# Valyl-tRNA synthetase (PADG_02484) in Paracoccidioides brasiliensis

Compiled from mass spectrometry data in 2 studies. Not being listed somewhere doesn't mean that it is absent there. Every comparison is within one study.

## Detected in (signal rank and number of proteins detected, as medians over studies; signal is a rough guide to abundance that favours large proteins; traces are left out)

cultured cells | rank 410 of 1800 (1 study)
yeast cells | rank 530 of 1200 (1 study)

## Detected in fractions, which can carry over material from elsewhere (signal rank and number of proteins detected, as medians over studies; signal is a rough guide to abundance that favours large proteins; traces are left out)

cultured cells, extracellular vesicles | rank 180 of 660 (1 study)